**Multidrug resistance protein homolog 49 (Mdr49), Drosophila melanogaster [Q00449]**

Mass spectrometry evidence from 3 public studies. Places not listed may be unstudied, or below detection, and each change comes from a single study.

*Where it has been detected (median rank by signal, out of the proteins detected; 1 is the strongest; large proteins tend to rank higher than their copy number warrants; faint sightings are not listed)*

- prepupa [rank 3300 of 6900 (1 study)]
- larva [rank 3200 of 5000 (1 study)]

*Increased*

- fat body of third instar Drosophila melanogaster larvae | POLγ exonuclease-deficient mtDNA mutator vs tamas wild-type control | 4.5× (n=4)
- whole third instar Drosophila melanogaster larvae | POLγ exonuclease-deficient mtDNA mutator vs tamas wild-type control | 2.4× (n=4)

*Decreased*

- dissected guts of adult male Drosophila melanogaster | P. entomophila infection (16 h) vs uninfected | 1.6× (n=5)